# Rattus norvegicus Camk2n1 – Calcium/calmodulin-dependent protein kinase II inhibitor 1

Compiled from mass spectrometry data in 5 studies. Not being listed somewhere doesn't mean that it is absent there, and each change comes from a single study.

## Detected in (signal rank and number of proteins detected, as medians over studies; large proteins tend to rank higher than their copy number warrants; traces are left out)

• hippocampus	rank 2600 of 8000 (3 studies, 1600 to 5700)
• frontal cortex	rank 3100 of 4800 (1 study)
• medial prefrontal cortex	rank 3000 of 4500 (1 study)